# mrp49 – Large ribosomal subunit protein mL61 in Neurospora crassa

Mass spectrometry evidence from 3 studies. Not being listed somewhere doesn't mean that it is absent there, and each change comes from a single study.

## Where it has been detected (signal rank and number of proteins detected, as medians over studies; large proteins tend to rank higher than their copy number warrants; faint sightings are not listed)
- cultured cells: rank 1500 of 3200 (2 studies, 1100 to 1900)
- mycelium: rank 1700 of 3600 (1 study)
- conidia: rank 2000 of 3600 (1 study)